# Large ribosomal subunit protein eL27y (RPL27B), Arabidopsis thaliana

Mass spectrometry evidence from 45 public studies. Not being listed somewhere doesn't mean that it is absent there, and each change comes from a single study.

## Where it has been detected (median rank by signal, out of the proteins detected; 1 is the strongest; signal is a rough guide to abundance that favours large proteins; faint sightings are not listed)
  mature pollen  no. 58 of 3700 (1 study)
  seed  no. 110 of 7800 (1 study)
  cultured cells  no. 170 of 3500 (3 studies, 92 to 320)
  root  no. 330 of 5700 (6 studies, 62 to 1500)
  shoot  no. 390 of 5200 (4 studies, 120 to 2800)
  cell suspension culture  no. 420 of 4800 (1 study)
  whole plant  no. 430 of 4600 (5 studies, 260 to 1300)
  seedling  no. 600 of 4000 (11 studies, middle half 320 to 1200)
  rosette  no. 570 of 3100 (4 studies, 250 to 1300)
  embryo  no. 450 of 1900 (1 study)
  dry seed  no. 910 of 2800 (1 study)
  leaf epidermis (Arabidopsis thaliana with Fusarium graminearum)  no. 1200 of 3600 (1 study)
  leaf  no. 1000 of 2600 (3 studies, 83 to 1300)
  leaf epidermis  no. 1300 of 3700 (1 study)
  seedling (Arabidopsis thaliana with Actinacidiphila cocklensis)  no. 1100 of 2400 (1 study)
  seedling (Arabidopsis thaliana with Actinacidiphila bryophytorum)  no. 1100 of 2400 (1 study)

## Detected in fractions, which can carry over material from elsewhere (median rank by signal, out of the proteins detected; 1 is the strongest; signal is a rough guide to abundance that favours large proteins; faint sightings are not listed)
  inflorescence, nuclei-enriched extract  no. 99 of 3200 (1 study)
  root, plasma membrane  no. 300 of 4800 (1 study)
  seed, monosomes  no. 420 of 6300 (1 study)
  leaf, membranes  no. 400 of 2600 (1 study)
  seed, polysomes  no. 700 of 5300 (1 study)
  cultured cells, clathrin-coated vesicles  no. 750 of 3400 (1 study)

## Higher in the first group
  leaves of hydroponically grown Arabidopsis thaliana plants carrying dexamethasone-inducible HvCKX2 (DEX:CKX); cold (5 °C, 7 days) in the dark vs 20 °C at standard light, both with dexamethasone: 2.7x
  seeds of Arabidopsis thaliana accession Cvi-0; imbibed (48 h) vs after-ripened seeds, monosomal fraction: 3.2x (n=3)
  shoots of Arabidopsis thaliana seedlings; 48 h phosphate resupply vs continued phosphate starvation: 2.6x (n=4)

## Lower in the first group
  Arabidopsis thaliana plants; nitrogen starvation vs control with nitrogen, in atg7 knockout: 2.5x (n=4)
  Arabidopsis thaliana plants; nitrogen starvation vs control with nitrogen, in atg8 nine-gene mutant: 1.7x (n=4)

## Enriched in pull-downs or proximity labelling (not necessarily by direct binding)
  oligo(dT) RNA interactome capture pull-downs from leaves of mature Arabidopsis thaliana Col-0 plants; UV crosslinked vs non-crosslinked oligo(dT) capture: 9.4x (n=4)
  immunoprecipitates from total extracts of Arabidopsis thaliana seedlings; RPL18 pull-down vs Col-0 control: quantified only in RPL18 IP (n=2)
  immunoprecipitates from mitochondria-enriched fractions of Arabidopsis thaliana seedlings; RPL18 pull-down vs Col-0 control: quantified only in RPL18 IP (n=2)